# anxa1d Annexin, Danio rerio

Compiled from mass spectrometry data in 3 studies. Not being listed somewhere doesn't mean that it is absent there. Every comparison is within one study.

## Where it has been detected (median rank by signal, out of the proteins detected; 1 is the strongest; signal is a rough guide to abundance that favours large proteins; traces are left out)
larva [no. 2000 of 6000 (1 study)]
larval trunk [no. 2000 of 5700 (1 study)]
sperm [no. 2700 of 4700 (1 study)]